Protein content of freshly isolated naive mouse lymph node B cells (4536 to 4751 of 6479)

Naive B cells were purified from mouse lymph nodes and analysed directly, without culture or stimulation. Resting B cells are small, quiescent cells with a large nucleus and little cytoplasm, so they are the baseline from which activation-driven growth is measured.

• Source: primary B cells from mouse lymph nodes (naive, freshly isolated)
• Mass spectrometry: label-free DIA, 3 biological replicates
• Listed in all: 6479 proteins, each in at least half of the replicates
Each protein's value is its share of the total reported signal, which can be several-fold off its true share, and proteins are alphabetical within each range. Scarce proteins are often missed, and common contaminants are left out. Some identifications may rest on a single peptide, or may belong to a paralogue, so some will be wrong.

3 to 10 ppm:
{"Gene": "Aars2", "Name": "Alanine--tRNA ligase, mitochondrial"}
{"Gene": "Abcd3", "Name": "ATP-binding cassette sub-family D member 3"}
{"Gene": "Abcg1", "Name": "ATP-binding cassette sub-family G member 1"}
{"Gene": "Abhd16a", "Name": "Phosphatidylserine lipase ABHD16A"}
{"Gene": "Afg1l", "Name": "AFG1-like ATPase"}
{"Gene": "Akap11", "Name": "E9A kinase (PRKA) anchor protein 11"}
{"Gene": "Amacr", "Name": "Alpha-methylacyl-CoA racemase"}
{"Gene": "Ankrd17", "Name": "Ankyrin repeat domain-containing protein 17"}
{"Gene": "Ankrd28", "Name": "Serine/threonine-protein phosphatase 6 regulatory ankyrin repeat subunit A"}
{"Gene": "Ap1s2", "Name": "AP-1 complex subunit sigma-2"}
{"Gene": "Ap3m2", "Name": "AP-3 complex subunit mu-2"}
{"Gene": "Apob", "Name": "Apolipoprotein B-100"}
{"Gene": "Arhgef11", "Name": "E9Q0Rho guanine nucleotide exchange factor (GEF) 11"}
{"Gene": "Asf1a", "Name": "Histone chaperone ASF1A"}
{"Gene": "Atp11b", "Name": "Phospholipid-transporting ATPase IF"}
{"Gene": "Atp9b", "Name": "Probable phospholipid-transporting ATPase IIB"}
{"Gene": "B3gnt8", "Name": "UDP-GlcNAc:betaGal beta-1,3-N-acetylglucosaminyltransferase 8"}
{"Gene": "Bbx", "Name": "HMG box transcription factor BBX"}
{"Gene": "Bckdhb", "Name": "2-oxoisovalerate dehydrogenase subunit beta, mitochondrial"}
{"Gene": "Bckdk", "Name": "Branched-chain alpha-ketoacid dehydrogenase kinase"}
{"Gene": "Bcl7a", "Name": "B-cell CLL/lymphoma 7 protein family member A"}
{"Gene": "Bend5", "Name": "BEN domain-containing protein 5"}
{"Gene": "Braf", "Name": "Serine/threonine-protein kinase B-raf"}
{"Gene": "Brwd3", "Name": "Bromodomain and WD repeat-containing protein 3"}
{"Gene": "Bsdc1", "Name": "BSD domain-containing protein 1"}
{"Gene": "C2cd5", "Name": "C2 domain-containing protein 5"}
{"Gene": "Capn7", "Name": "Calpain-7"}
{"Gene": "Cc2d1a", "Name": "Coiled-coil and C2 domain-containing protein 1A"}
{"Gene": "Ccdc117", "Name": "Coiled-coil domain-containing protein 117"}
{"Gene": "Ccdc6", "Name": "Coiled-coil domain-containing protein 6"}
{"Gene": "Ccny", "Name": "Cyclin-Y"}
{"Gene": "Ccsap", "Name": "Centriole, cilia and spindle-associated protein"}
{"Gene": "Cd53", "Name": "Leukocyte surface antigen CD53"}
{"Gene": "Cdc123", "Name": "Translation initiation factor eIF2 assembly protein"}
{"Gene": "Cdc34", "Name": "Ubiquitin-conjugating enzyme E2 R1"}
{"Gene": "Cdk2ap1", "Name": "Cyclin-dependent kinase 2-associated protein 1"}
{"Gene": "Cep152", "Name": "Centrosomal protein of 152 kDa"}
{"Gene": "Cep41", "Name": "Centrosomal protein of 41 kDa"}
{"Gene": "Cnrip1", "Name": "CB1 cannabinoid receptor-interacting protein 1"}
{"Gene": "Coa7", "Name": "Cytochrome c oxidase assembly factor 7"}
{"Gene": "Commd1", "Name": "COMM domain-containing protein 1"}
{"Gene": "Coq7", "Name": "NADPH-dependent 3-demethoxyubiquinone 3-hydroxylase, mitochondrial"}
{"Gene": "Cox20", "Name": "Cytochrome c oxidase assembly protein COX20, mitochondrial"}
{"Gene": "Crbn", "Name": "Protein cereblon"}
{"Gene": "Dag1", "Name": "Dystroglycan 1"}
{"Gene": "Depdc5", "Name": "GATOR1 complex protein DEPDC5"}
{"Gene": "Dph7", "Name": "Diphthine methyltransferase"}
{"Gene": "Dpm3", "Name": "Dolichol-phosphate mannosyltransferase subunit 3"}
{"Gene": "Dpp7", "Name": "Dipeptidyl peptidase 2"}
{"Gene": "Dpy19l1", "Name": "Protein C-mannosyl-transferase DPY19L1"}
{"Gene": "Dusp12", "Name": "Dual specificity protein phosphatase 12"}
{"Gene": "E2f4", "Name": "Transcription factor E2F4"}
{"Gene": "Ecd", "Name": "Protein ecdysoneless homolog"}
{"Gene": "Eef2k", "Name": "Eukaryotic elongation factor 2 kinase"}
{"Gene": "Eif1b", "Name": "Eukaryotic translation initiation factor 1b"}
{"Gene": "Elp4", "Name": "Elongator complex protein 4"}
{"Gene": "Eya3", "Name": "Protein phosphatase EYA3"}
{"Gene": "Ezh2", "Name": "Histone-lysine N-methyltransferase EZH2"}
{"Gene": "Fam169b", "Name": "Protein FAM169B"}
{"Gene": "Fastkd2", "Name": "FAST kinase domain-containing protein 2, mitochondrial"}
{"Gene": "Fbxo3", "Name": "F-box only protein 3"}
{"Gene": "Foxred1", "Name": "FAD-dependent oxidoreductase domain-containing protein 1"}
{"Gene": "Fra10ac1", "Name": "Protein FRA10AC1 homolog"}
{"Gene": "Fundc2", "Name": "FUN14 domain-containing protein 2"}
{"Gene": "Fyco1", "Name": "FYVE and coiled-coil domain-containing protein 1"}
{"Gene": "Galnt2", "Name": "Polypeptide N-acetylgalactosaminyltransferase 2"}
{"Gene": "Glcci1", "Name": "Glucocorticoid-induced transcript 1 protein"}
{"Gene": "Glmp", "Name": "Glycosylated lysosomal membrane protein"}
{"Gene": "Glrx5", "Name": "Glutaredoxin-related protein 5, mitochondrial"}
{"Gene": "Golph3l", "Name": "Golgi phosphoprotein 3-like"}
{"Gene": "Gosr1", "Name": "Golgi SNAP receptor complex member 1"}
{"Gene": "Gps2", "Name": "G protein pathway suppressor 2"}
{"Gene": "Gramd4", "Name": "GRAM domain-containing protein 4"}
{"Gene": "Haus7", "Name": "HAUS augmin-like complex subunit 7"}
{"Gene": "Hgsnat", "Name": "Heparan-alpha-glucosaminide N-acetyltransferase"}
{"Gene": "Hmgxb4", "Name": "Q80HMG box domain containing 4"}
{"Gene": "Ifrd1", "Name": "Interferon-related developmental regulator 1"}
{"Gene": "Igf2", "Name": "Insulin-like growth factor 2"}
{"Gene": "Ing1", "Name": "Inhibitor of growth protein 1"}
{"Gene": "Ing3", "Name": "Inhibitor of growth protein 3"}
{"Gene": "Inppl1", "Name": "Phosphatidylinositol 3,4,5-trisphosphate 5-phosphatase 2"}
{"Gene": "Ireb2", "Name": "Iron-responsive element-binding protein 2"}
{"Gene": "Itgb1", "Name": "Integrin beta-1"}
{"Gene": "Jund", "Name": "Transcription factor JunD"}
{"Gene": "Kctd10", "Name": "BTB/POZ domain-containing adapter for CUL3-mediated RhoA degradation protein 3"}
{"Gene": "Kctd14", "Name": "A0A0U1Potassium channel tetramerisation domain containing 14"}
{"Gene": "Kdelr1", "Name": "ER lumen protein-retaining receptor 1"}
{"Gene": "Kdm3a", "Name": "Lysine-specific demethylase 3A"}
{"Gene": "Kdsr", "Name": "3-ketodihydrosphingosine reductase"}
{"Gene": "Kpna2", "Name": "Importin subunit alpha-1"}
{"Gene": "Lmf1", "Name": "Lipase maturation factor 1"}
{"Gene": "Lrrc57", "Name": "Leucine-rich repeat-containing protein 57"}
{"Gene": "Map2k7", "Name": "Dual specificity mitogen-activated protein kinase kinase 7"}
{"Gene": "Map3k3", "Name": "Mitogen-activated protein kinase kinase kinase 3"}
{"Gene": "Mark3", "Name": "MAP/microtubule affinity-regulating kinase 3"}
{"Gene": "Mcur1", "Name": "Mitochondrial calcium uniporter regulator 1"}
{"Gene": "Med15", "Name": "Mediator of RNA polymerase II transcription subunit 15"}
{"Gene": "Med20", "Name": "Mediator of RNA polymerase II transcription subunit 20"}
{"Gene": "Med4", "Name": "Mediator of RNA polymerase II transcription subunit 4"}
{"Gene": "Micu2", "Name": "Calcium uptake protein 2, mitochondrial"}
{"Gene": "Mindy2", "Name": "Ubiquitin carboxyl-terminal hydrolase MINDY-2"}
{"Gene": "Mipep", "Name": "Mitochondrial intermediate peptidase"}
{"Gene": "Mospd2", "Name": "Motile sperm domain-containing protein 2"}
{"Gene": "Mpc2", "Name": "Mitochondrial pyruvate carrier 2"}
{"Gene": "Mrgbp", "Name": "MRG/MORF4L-binding protein"}
{"Gene": "Mrm1", "Name": "rRNA methyltransferase 1, mitochondrial"}
{"Gene": "Mrpl17", "Name": "Large ribosomal subunit protein bL17m"}
{"Gene": "Mrpl27", "Name": "Large ribosomal subunit protein bL27m"}
{"Gene": "Mrpl3", "Name": "Large ribosomal subunit protein uL3m"}
{"Gene": "Mrpl50", "Name": "Large ribosomal subunit protein mL50"}
{"Gene": "Mrps11", "Name": "Small ribosomal subunit protein uS11m"}
{"Gene": "Mrps21", "Name": "Small ribosomal subunit protein bS21m"}
{"Gene": "Mrps6", "Name": "Small ribosomal subunit protein bS6m"}
{"Gene": "Mrtfa", "Name": "Myocardin-related transcription factor A"}
{"Gene": "Msl3", "Name": "MSL complex subunit 3"}
{"Gene": "Mterf2", "Name": "Transcription termination factor 2, mitochondrial"}
{"Gene": "Myl1", "Name": "Myosin light chain 1/3, skeletal muscle isoform"}
{"Gene": "Nadsyn1", "Name": "Glutamine-dependent NAD(+) synthetase"}
{"Gene": "Nars2", "Name": "Asparaginyl-tRNA synthetase"}
{"Gene": "Ncoa1", "Name": "Nuclear receptor coactivator 1"}
{"Gene": "Nfx1", "Name": "Transcriptional repressor NF-X1"}
{"Gene": "Nsun6", "Name": "tRNA (cytosine(72)-C(5))-methyltransferase NSUN6"}
{"Gene": "Nubpl", "Name": "Iron-sulfur cluster transfer protein NUBPL"}
{"Gene": "P2rx4", "Name": "P2X purinoceptor 4"}
{"Gene": "Pdcl", "Name": "Phosducin-like protein"}
{"Gene": "Pde6d", "Name": "Retinal rod rhodopsin-sensitive cGMP 3',5'-cyclic phosphodiesterase subunit delta"}
{"Gene": "Pdxp", "Name": "Chronophin"}
{"Gene": "Pex16", "Name": "Peroxisomal membrane protein PEX16"}
{"Gene": "Phactr4", "Name": "Phosphatase and actin regulator 4"}
{"Gene": "Phf10", "Name": "PHD finger protein 10"}
{"Gene": "Phf20l1", "Name": "PHD finger protein 20-like protein 1"}
{"Gene": "Pik3c2a", "Name": "Phosphatidylinositol 4-phosphate 3-kinase C2 domain-containing subunit alpha"}
{"Gene": "Pip5k1a", "Name": "Phosphatidylinositol 4-phosphate 5-kinase type-1 alpha"}
{"Gene": "Pitpnc1", "Name": "Cytoplasmic phosphatidylinositol transfer protein 1"}
{"Gene": "Plcg1", "Name": "1-phosphatidylinositol 4,5-bisphosphate phosphodiesterase gamma-1"}
{"Gene": "Pmvk", "Name": "Phosphomevalonate kinase"}
{"Gene": "Polr1d", "Name": "DNA-directed RNA polymerases I and III subunit RPAC2"}
{"Gene": "Polr3f", "Name": "DNA-directed RNA polymerase III subunit RPC6"}
{"Gene": "Ppfia1", "Name": "B2Ppfia1 protein"}
{"Gene": "Ppt1", "Name": "Palmitoyl-protein thioesterase 1"}
{"Gene": "Prdm1", "Name": "PR domain zinc finger protein 1"}
{"Gene": "Prkd3", "Name": "Serine/threonine-protein kinase D3"}
{"Gene": "Prmt6", "Name": "Protein arginine N-methyltransferase 6"}
{"Gene": "Ptpn12", "Name": "Tyrosine-protein phosphatase non-receptor type 12"}
{"Gene": "Q9CWU4", "Name": "UPF0690 protein C1orf52 homolog"}
{"Gene": "Q9CYI0", "Name": "Protein Njmu-R1"}
{"Gene": "Rab24", "Name": "Ras-related protein Rab-24"}
{"Gene": "Ralgapa1", "Name": "Ral GTPase-activating protein subunit alpha-1"}
{"Gene": "Rbmx2", "Name": "RNA-binding motif protein, X-linked 2"}
{"Gene": "Recql5", "Name": "ATP-dependent DNA helicase Q5"}
{"Gene": "Rictor", "Name": "Rapamycin-insensitive companion of mTOR"}
{"Gene": "Rnf126", "Name": "E3 ubiquitin-protein ligase RNF126"}
{"Gene": "Rnf169", "Name": "E3 ubiquitin-protein ligase RNF169"}
{"Gene": "Rnpc3", "Name": "RNA-binding region-containing protein 3"}
{"Gene": "Rpp25l", "Name": "Ribonuclease P protein subunit p25-like protein"}
{"Gene": "Rpusd4", "Name": "Pseudouridylate synthase RPUSD4, mitochondrial"}
{"Gene": "Rrp1b", "Name": "Ribosomal RNA processing protein 1 homolog B"}
{"Gene": "Rwdd1", "Name": "RWD domain-containing protein 1"}
{"Gene": "Rybp", "Name": "RING1 and YY1-binding protein"}
{"Gene": "Scml4", "Name": "Sex comb on midleg-like protein 4"}
{"Gene": "Sco1", "Name": "Protein SCO1 homolog, mitochondrial"}
{"Gene": "Scrn3", "Name": "Secernin-3"}
{"Gene": "Selenos", "Name": "Selenoprotein S"}
{"Gene": "Sema4b", "Name": "Semaphorin-4B"}
{"Gene": "Serf2", "Name": "Small EDRK-rich factor 2"}
{"Gene": "Serinc3", "Name": "Serine incorporator 3"}
{"Gene": "Serpinb6", "Name": "Serpin B6"}
{"Gene": "Serpind1", "Name": "Heparin cofactor 2"}
{"Gene": "Setd1b", "Name": "Histone-lysine N-methyltransferase SETD1B"}
{"Gene": "Sigirr", "Name": "Single Ig IL-1-related receptor"}
{"Gene": "Sik3", "Name": "Serine/threonine-protein kinase SIK3"}
{"Gene": "Slc12a9", "Name": "Solute carrier family 12 member 9"}
{"Gene": "Slc25a51", "Name": "Mitochondrial nicotinamide adenine dinucleotide transporter SLC25A51"}
{"Gene": "Slc30a7", "Name": "Zinc transporter 7"}
{"Gene": "Slc35e1", "Name": "Solute carrier family 35 member E1"}
{"Gene": "Slc7a6os", "Name": "Probable RNA polymerase II nuclear localization protein SLC7A6OS"}
{"Gene": "Spty2d1", "Name": "Protein SPT2 homolog"}
{"Gene": "St6gal1", "Name": "Beta-galactoside alpha-2,6-sialyltransferase 1"}
{"Gene": "Stam", "Name": "Signal transducing adapter molecule 1"}
{"Gene": "Stk11", "Name": "Serine/threonine-protein kinase STK11"}
{"Gene": "Stk38l", "Name": "Serine/threonine-protein kinase 38-like"}
{"Gene": "Supt20h", "Name": "Transcription factor SPT20 homolog"}
{"Gene": "Surf1", "Name": "Surfeit locus protein 1"}
{"Gene": "Taf3", "Name": "Transcription initiation factor TFIID subunit 3"}
{"Gene": "Tank", "Name": "TRAF family member-associated NF-kappa-B activator"}
{"Gene": "Tbc1d10b", "Name": "TBC1 domain family member 10B"}
{"Gene": "Tbc1d22a", "Name": "TBC1 domain family member 22A"}
{"Gene": "Tex30", "Name": "Testis-expressed protein 30"}
{"Gene": "Thg1l", "Name": "Probable tRNA(His) guanylyltransferase"}
{"Gene": "Tigd2", "Name": "Tigger transposable element-derived protein 2"}
{"Gene": "Timm29", "Name": "Mitochondrial import inner membrane translocase subunit Tim29"}
{"Gene": "Tinf2", "Name": "TERF1-interacting nuclear factor 2"}
{"Gene": "Tkfc", "Name": "Triokinase/FMN cyclase"}
{"Gene": "Tmbim6", "Name": "Bax inhibitor 1"}
{"Gene": "Tmed8", "Name": "Protein TMED8"}
{"Gene": "Tmem126b", "Name": "Complex I assembly factor TMEM126B, mitochondrial"}
{"Gene": "Tmem165", "Name": "Putative divalent cation/proton antiporter TMEM165"}
{"Gene": "Tmem192", "Name": "Transmembrane protein 192"}
{"Gene": "Tnrc6b", "Name": "Trinucleotide repeat-containing gene 6B protein"}
{"Gene": "Traf1", "Name": "TNF receptor-associated factor 1"}
{"Gene": "Tsen54", "Name": "tRNA-splicing endonuclease subunit Sen54"}
{"Gene": "Txlng", "Name": "Gamma-taxilin"}
{"Gene": "Txn2", "Name": "Thioredoxin, mitochondrial"}
{"Gene": "Txndc9", "Name": "Thioredoxin domain-containing protein 9"}
{"Gene": "Txnrd3", "Name": "Thioredoxin reductase 3"}
{"Gene": "Ube2g2", "Name": "Ubiquitin-conjugating enzyme E2 G2"}
{"Gene": "Usb1", "Name": "U6 snRNA phosphodiesterase 1"}
{"Gene": "Utrn", "Name": "E9Q6Utrophin"}
{"Gene": "Wdfy2", "Name": "WD repeat and FYVE domain-containing protein 2"}
{"Gene": "Zc3h12d", "Name": "Probable ribonuclease ZC3H12D"}
{"Gene": "Zdhhc20", "Name": "Palmitoyltransferase ZDHHC20"}
{"Gene": "Zfand1", "Name": "AN1-type zinc finger protein 1"}
{"Gene": "Zfand2b", "Name": "AN1-type zinc finger protein 2B"}
{"Gene": "Zfpl1", "Name": "Zinc finger protein-like 1"}
{"Gene": "Zftraf1", "Name": "Zinc finger TRAF-type-containing protein 1"}
{"Gene": "Znf787", "Name": "Zinc finger protein 787"}